## C25H3.3 Acyl-coenzyme A thioesterase 13, Caenorhabditis elegans

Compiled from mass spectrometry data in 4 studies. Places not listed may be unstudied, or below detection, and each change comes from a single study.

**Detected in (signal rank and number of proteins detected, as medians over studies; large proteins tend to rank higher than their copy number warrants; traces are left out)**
- whole animal	#2100 of 4300 (1 study)
- whole body	#2300 of 5000 (2 studies, 1900 to 2700)
- whole organism	#2800 of 5300 (1 study)

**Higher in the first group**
- day 5 vs day 1 of adulthood, wild type, in whole adult C. elegans worms: 2× (n=4)
- day 15 vs day 1 of adulthood, wild type, in whole adult C. elegans worms: 2× (n=4)